**Drosophila melanogaster CG6136 (Copper homeostasis protein cutC homolog)**

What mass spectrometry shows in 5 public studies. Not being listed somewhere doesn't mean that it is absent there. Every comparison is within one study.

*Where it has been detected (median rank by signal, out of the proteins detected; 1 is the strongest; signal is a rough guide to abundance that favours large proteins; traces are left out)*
- testis — rank 1800 of 5700 (1 study)
- head — rank 2600 of 5300 (3 studies, 2200 to 3000)
- prepupa — rank 4400 of 6900 (1 study)